== msrAB (Peptide methionine sulfoxide reductase MsrA/MsrB), Helicobacter pylori [Q9ZMK8] ==

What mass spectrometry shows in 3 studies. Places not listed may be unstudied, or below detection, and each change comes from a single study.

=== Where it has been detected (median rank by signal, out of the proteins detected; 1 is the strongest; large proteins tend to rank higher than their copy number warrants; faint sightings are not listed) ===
* cultured cells — no. 69 of 1100 (3 studies, 40 to 120)

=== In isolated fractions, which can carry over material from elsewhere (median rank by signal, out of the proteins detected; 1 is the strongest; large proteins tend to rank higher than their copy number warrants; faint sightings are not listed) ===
* cultured cells, shaving supernatant — no. 25 of 800 (1 study)

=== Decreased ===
* shaving supernatant of live Helicobacter pylori strain J99 cells | trypsin shaving vs no trypsin, 10 min, unfixed cells | 1.8-fold (n=4)
* shaving supernatant of live Helicobacter pylori strain J99 cells | trypsin shaving vs no trypsin, 20 min, unfixed cells | 1.8-fold (n=4)
* shaving supernatant of live Helicobacter pylori strain J99 cells | trypsin shaving vs no trypsin, 30 min, unfixed cells | 1.6-fold (n=4)